## CELE_R10E4.1 – BTB domain-containing protein in Caenorhabditis elegans

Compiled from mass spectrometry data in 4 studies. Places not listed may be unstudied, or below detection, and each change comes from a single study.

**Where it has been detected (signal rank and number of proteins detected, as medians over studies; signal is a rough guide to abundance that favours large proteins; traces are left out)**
• whole organism	no. 3400 of 5300 (1 study)
• whole animal	no. 3900 of 6000 (1 study)

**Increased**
• day 6 vs day 0, wild type, in insoluble protein aggregates from Caenorhabditis elegans: 1.7-fold (n=3)
• ufd-3 mutant vs wild type, in whole Caenorhabditis elegans worms: 1.6-fold (n=3)

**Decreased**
• UV-B (60 mJ/cm2, 6 h) vs mock treatment, in whole L1 larvae of Caenorhabditis elegans lin-52(n771) mutants: 1.5-fold (n=5)

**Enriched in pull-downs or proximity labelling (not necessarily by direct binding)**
• UV-crosslinked vs non-crosslinked oligo(dT) capture, wild type, in oligo(dT) pull-downs from young adult wild-type Caenorhabditis elegans worms: quantified only in WT crosslinked (n=2)
• UV-crosslinked vs non-crosslinked oligo(dT) capture, vhl-1(ok161) mutant, in oligo(dT) pull-downs from young adult vhl-1(ok161) mutant Caenorhabditis elegans worms: quantified only in vhl-1 crosslinked (n=2)